Title: MUT (methylmalonyl-CoA mutase, mitochondrial precursor) in Sus scrofa [ENSSSCP00000001889]

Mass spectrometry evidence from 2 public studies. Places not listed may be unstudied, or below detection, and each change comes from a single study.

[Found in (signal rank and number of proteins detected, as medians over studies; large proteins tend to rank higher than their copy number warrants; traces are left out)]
* left ventricle — rank 730 of 5000 (1 study)
* right ventricle — rank 790 of 5000 (1 study)
* left atrium — rank 830 of 5200 (1 study)
* right atrium — rank 840 of 5200 (1 study)
* oocytes — rank 1100 of 1700 (1 study)